Rattus norvegicus Hmga2, High mobility group AT-hook 2

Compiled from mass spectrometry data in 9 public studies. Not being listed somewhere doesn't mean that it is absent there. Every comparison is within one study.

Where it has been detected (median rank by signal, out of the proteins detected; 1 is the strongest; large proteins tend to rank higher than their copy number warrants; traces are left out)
- primitive heart tube; rank 2000 of 7100 (1 study)
- heart primordium; rank 2200 of 7200 (1 study)
- bone marrow mesenchymal stromal cells; rank 2300 of 7300 (1 study)
- cardiomyocytes; rank 3200 of 4700 (2 studies, 2800 to 3600)

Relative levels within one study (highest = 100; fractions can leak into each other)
- tumor cell spheroids 100, angiotumoroids 100

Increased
- angiotumoroid (tumor cells plus microvascular fragments) vs microvascular fragment spheroid [angiotumoroids of primary rat breast tumor cells co-cultured with adipose-derived microvascular fragments in low-attachment culture vs spheroids of rat adipose-derived microvascular fragments grown in low-attachment culture]: quantified only in Angiotumoroid (n=4)
- Tbx18 transduction vs GFP transduction [neonatal rat ventricular myocytes in culture]: 1.6-fold (n=5)
- 3D spheroid culture vs 2D monolayer culture [primary cells from DMBA-induced mammary tumours of female Wistar rats, expanded in culture]: 2.6-fold (n=5)

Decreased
- 1 day of differentiation vs undifferentiated myoblasts [membrane-enriched fraction of rat L6 myoblast cell line differentiated into myotubes]: 1.4-fold (n=3)
- 3 days of differentiation vs undifferentiated myoblasts [membrane-enriched fraction of rat L6 myoblast cell line differentiated into myotubes]: 1.8-fold (n=3)
- 7-day myotubes vs undifferentiated myoblasts [membrane-enriched fraction of rat L6 myoblast cell line differentiated into myotubes]: 2.2-fold (n=3)

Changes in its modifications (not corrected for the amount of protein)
- S44 phosphorylation (O88791): hyperosmotic stress vs untreated [differentiated rat L6 myotubes]: 2.1-fold lower (n=3)